Title: stu-1 (Protein stu-1), Neurospora crassa

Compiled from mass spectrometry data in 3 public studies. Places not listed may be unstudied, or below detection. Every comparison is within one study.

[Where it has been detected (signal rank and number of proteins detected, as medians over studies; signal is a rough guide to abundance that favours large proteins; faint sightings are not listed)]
- mycelium  no. 1800 of 3600 (1 study)
- cultured cells  no. 1800 of 3200 (2 studies, 1500 to 2000)
- conidia  no. 2000 of 3600 (1 study)